Hordeum vulgare A0A287JEF8 Adenosylhomocysteinase

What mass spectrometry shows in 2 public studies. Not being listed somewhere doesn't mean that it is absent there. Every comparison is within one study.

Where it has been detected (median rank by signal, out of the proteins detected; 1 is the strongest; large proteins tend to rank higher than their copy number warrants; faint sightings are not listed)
• root tip	#35 of 3900 (1 study)
• root	#520 of 1900 (1 study)
• shoot	#630 of 1800 (1 study)

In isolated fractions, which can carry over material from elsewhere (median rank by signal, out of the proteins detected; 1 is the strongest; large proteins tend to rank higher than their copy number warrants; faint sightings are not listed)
• root tip, chromosome-depleted fraction	#53 of 4200 (1 study)
• root tip, chromosomes	#71 of 3400 (1 study)